== threonine--tRNA ligase (Tc00.1047053508299.80), Trypanosoma cruzi [Q4D9G6] ==

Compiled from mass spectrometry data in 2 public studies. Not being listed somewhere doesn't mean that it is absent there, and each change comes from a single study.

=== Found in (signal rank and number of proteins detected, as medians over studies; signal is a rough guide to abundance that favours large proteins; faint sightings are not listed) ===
- epimastigotes [#220 of 7500 (1 study)]
- amastigotes [#240 of 4700 (1 study)]
- trypomastigotes [#240 of 3400 (1 study)]
- cultured cells [#390 of 1900 (1 study)]
- cultured cells [#550 of 1900 (1 study)]